**PF3D7_0810600 (RNA helicase), Plasmodium falciparum**

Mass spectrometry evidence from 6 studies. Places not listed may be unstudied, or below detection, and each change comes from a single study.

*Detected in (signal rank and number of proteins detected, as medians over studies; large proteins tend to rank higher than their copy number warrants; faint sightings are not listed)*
• gametocytes	#140 of 4300 (1 study)
• asexual blood stage (Plasmodium falciparum with Homo sapiens)	#320 of 5900 (1 study)
• cultured cells	#260 of 3800 (2 studies, 230 to 290)
• stage V gametocytes	#220 of 2300 (1 study)
• cultured cells (Plasmodium falciparum with Homo sapiens)	#440 of 2500 (1 study)

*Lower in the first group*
• Plasmodium falciparum gametocytes in cultured human red blood cells; GD1 knockout vs wild type, day 3: 1.6x (n=5)
• Plasmodium falciparum gametocytes in cultured human red blood cells; GD1 knockout vs wild type, day 5: 2.8x (n=5)

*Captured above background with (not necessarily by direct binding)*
• streptavidin pull-downs from Plasmodium falciparum NF54 gametocytes; Md1-TurboID with biotin vs untagged wild type: 3.9x (n=3)